**PA 18:1_20:4**

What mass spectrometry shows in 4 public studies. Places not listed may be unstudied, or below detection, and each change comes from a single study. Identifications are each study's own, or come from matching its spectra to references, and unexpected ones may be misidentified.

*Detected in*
hippocampus (Homo sapiens) — 1 study
MIA PaCa-2 cells (Homo sapiens) — 1 study
blood (Homo sapiens) — 1 study
basal ganglia (Mus musculus) — 1 study
medulla (Mus musculus) — 1 study
midbrain (Mus musculus) — 1 study
pons (Mus musculus) — 1 study
thalamus (Mus musculus) — 1 study

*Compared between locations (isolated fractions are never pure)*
cerebellum vs cerebral cortex, both 16 weeks old, in Mus musculus: 13-fold higher (n=16)